== Gallus gallus HSD17B11 – Uncharacterized protein ==

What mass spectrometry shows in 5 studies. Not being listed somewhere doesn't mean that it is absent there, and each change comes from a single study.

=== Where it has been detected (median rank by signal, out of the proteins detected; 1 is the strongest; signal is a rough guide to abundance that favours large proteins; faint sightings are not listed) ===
- DT40 cells  #1200 of 6100 (1 study)
- midbrain  #2400 of 5800 (1 study)
- chondrogenic micromass culture  #3000 of 5900 (1 study)
- brain  #3700 of 6300 (1 study)

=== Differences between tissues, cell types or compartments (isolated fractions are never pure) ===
- migrasomes (collagen) vs cell body, in Gallus gallus embryo cells: 2.8× higher (n=3)